Title: Schizosaccharomyces pombe SPCC285.05 Probable purine nucleoside permease C285.05 [O74493]

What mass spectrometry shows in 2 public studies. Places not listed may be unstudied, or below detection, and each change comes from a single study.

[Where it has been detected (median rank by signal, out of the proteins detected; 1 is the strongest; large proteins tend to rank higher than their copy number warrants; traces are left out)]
  cultured cells [#1000 of 2300 (1 study)]

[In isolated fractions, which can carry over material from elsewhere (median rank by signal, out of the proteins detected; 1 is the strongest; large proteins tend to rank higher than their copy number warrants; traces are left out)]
  cultured cells, culture medium [#160 of 2800 (1 study)]

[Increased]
  phosphate starvation for 12 h vs phosphate-replete medium [culture medium of Schizosaccharomyces pombe cells grown in defined synthetic medium for 12 h]: 3x (n=3)